Os09g0462200 (Os09g0462200 protein) in Oryza sativa

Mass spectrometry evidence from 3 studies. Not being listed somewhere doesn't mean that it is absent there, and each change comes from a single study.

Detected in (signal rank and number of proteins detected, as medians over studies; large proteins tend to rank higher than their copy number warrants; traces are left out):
• leaf; #3000 of 7500 (3 studies, 2500 to 3400)
• seed; #3500 of 6000 (1 study)

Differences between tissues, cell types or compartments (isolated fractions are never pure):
• seed vs leaf, in Oryza sativa: 1.5× lower (n=3)